# TCDM_03454 Cilia- and flagella-associated protein 206 in Trypanosoma cruzi [V5BJ09]

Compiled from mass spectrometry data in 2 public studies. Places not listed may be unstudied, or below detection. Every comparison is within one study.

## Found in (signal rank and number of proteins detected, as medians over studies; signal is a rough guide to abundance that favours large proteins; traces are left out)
• cultured cells [rank 750 of 3500 (2 studies, 570 to 930)]
• cultured cells (Trypanosoma cruzi with Rattus norvegicus) [rank 950 of 3100 (1 study)]

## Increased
• metacyclic trypomastigotes vs epimastigotes [Trypanosoma cruzi Sylvio X10 metacyclic trypomastigotes purified from culture vs Trypanosoma cruzi Sylvio X10 epimastigotes from axenic culture]: 6.8-fold (n=4)
• amastigotes vs epimastigotes [Trypanosoma cruzi Sylvio X10 amastigotes purified from infected H9-C2 cardiomyocyte cultures vs Trypanosoma cruzi Sylvio X10 epimastigotes from axenic culture]: 3.7-fold (n=4)
• cell-derived trypomastigotes vs epimastigotes [Trypanosoma cruzi Sylvio X10 cell culture-derived trypomastigotes from infected H9-C2 cardiomyocyte cultures vs Trypanosoma cruzi Sylvio X10 epimastigotes from axenic culture]: 11-fold (n=4)